Gallus gallus RBMXL3, Heterogeneous nuclear ribonucleoprotein A0 [F1NCI5]

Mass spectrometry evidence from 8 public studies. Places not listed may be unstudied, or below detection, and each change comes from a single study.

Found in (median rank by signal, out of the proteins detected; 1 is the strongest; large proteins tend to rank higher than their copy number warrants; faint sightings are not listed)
- chondrogenic micromass culture [no. 410 of 5900 (1 study)]
- bursa of Fabricius (Gallus gallus with Reticuloendotheliosis virus) [no. 570 of 5600 (1 study)]
- midbrain [no. 590 of 5800 (1 study)]
- DT40 cells [no. 590 of 4100 (1 study)]
- brain [no. 940 of 6300 (1 study)]
- liver [no. 1500 of 5300 (1 study)]
- embryonic fibroblasts [no. 1100 of 2300 (1 study)]

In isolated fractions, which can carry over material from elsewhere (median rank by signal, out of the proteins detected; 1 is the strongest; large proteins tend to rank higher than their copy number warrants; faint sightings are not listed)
- DT40 cells, chromatin [no. 49 of 4200 (1 study)]

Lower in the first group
- chondrogenic micromass cultures from chicken embryonic limb bud chondroprogenitor cells; day 15 vs day 1 of chondrogenic culture: 5.2-fold (n=3)
- chondrogenic micromass cultures from chicken embryonic limb bud chondroprogenitor cells; day 6 vs day 1 of chondrogenic culture: 2.2-fold (n=3)

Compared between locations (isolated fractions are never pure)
- Gallus gallus embryo cells; migrasomes (collagen) vs cell body: 2.5-fold lower (n=3)
- Gallus gallus embryo cells; migrasomes (trypsin) vs cell body: 2.3-fold lower (n=2)